## Mapkapk2 – non-specific serine/threonine protein kinase in Rattus norvegicus

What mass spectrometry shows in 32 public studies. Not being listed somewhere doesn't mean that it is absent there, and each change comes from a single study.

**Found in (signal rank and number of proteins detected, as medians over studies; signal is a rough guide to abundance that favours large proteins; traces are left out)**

• heart left ventricle  no. 980 of 3300 (3 studies, 620 to 1900)
• right atrium  no. 1400 of 5700 (1 study)
• left ventricle  no. 1400 of 5400 (1 study)
• right ventricle  no. 1400 of 5300 (1 study)
• left atrium  no. 1500 of 5600 (1 study)
• thymus  no. 1400 of 3800 (1 study)
• heart  no. 1500 of 4400 (6 studies, 1300 to 2300)
• INS-1 cells  no. 1600 of 5000 (1 study)
• INS-1E cells  no. 2600 of 10000 (1 study)
• primitive heart tube  no. 2200 of 7100 (1 study)
• PC12 cells  no. 1800 of 3900 (1 study)
• cardiomyocytes  no. 1900 of 4000 (3 studies, 1700 to 2900)
• trigeminal ganglion  no. 2400 of 4800 (1 study)
• NR8383 cells  no. 2700 of 6000 (1 study)
• RCS cells  no. 2000 of 3400 (1 study)
• glomerulus  no. 2800 of 6200 (1 study)
• kidney tubules  no. 2700 of 5900 (1 study)
• cultured neuronal cells  no. 3100 of 6300 (1 study)
• heart primordium  no. 3400 of 7200 (1 study)
• cerebellar white matter  no. 2800 of 4900 (1 study)
• cerebellum molecular layer  no. 3000 of 5100 (1 study)
• neurointermediate lobe of pituitary  no. 3900 of 7400 (2 studies, 3200 to 4500)
• kidney  no. 4000 of 7600 (2 studies, 3000 to 4900)
• submandibular gland  no. 3200 of 4700 (1 study)
• bone marrow mesenchymal stromal cells  no. 4000 of 7300 (1 study)
• frontal cortex  no. 4300 of 6700 (1 study)

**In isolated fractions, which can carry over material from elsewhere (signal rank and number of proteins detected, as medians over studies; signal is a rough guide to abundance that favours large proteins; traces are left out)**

• INS-1E cells, cytoplasm  no. 1100 of 6800 (1 study)

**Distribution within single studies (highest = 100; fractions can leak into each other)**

• fractions of INS-1E cells: cytoplasm 100, whole 28, membranes 2, nucleus 2

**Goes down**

• angiotumoroid (tumor cells plus microvascular fragments) vs microvascular fragment spheroid, in angiotumoroids of primary rat breast tumor cells co-cultured with adipose-derived microvascular fragments in low-attachment culture vs spheroids of rat adipose-derived microvascular fragments grown in low-attachment culture: 1.5-fold (n=4)
• Tbx18 transduction vs GFP transduction, in neonatal rat ventricular myocytes in culture: 1.4-fold (n=5)

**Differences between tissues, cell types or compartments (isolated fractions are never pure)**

• cardiac fibroblasts vs cardiomyocytes, in Rattus norvegicus: quantified only in cardiomyocytes (n=3)
• cytoplasm vs total lysate, in Rattus norvegicus INS-1E cells: 2.8-fold higher (n=3)
• membrane fraction vs total lysate, in Rattus norvegicus INS-1E cells: 17-fold lower (n=3)
• nucleus vs total lysate, in Rattus norvegicus INS-1E cells: 17-fold lower (n=3)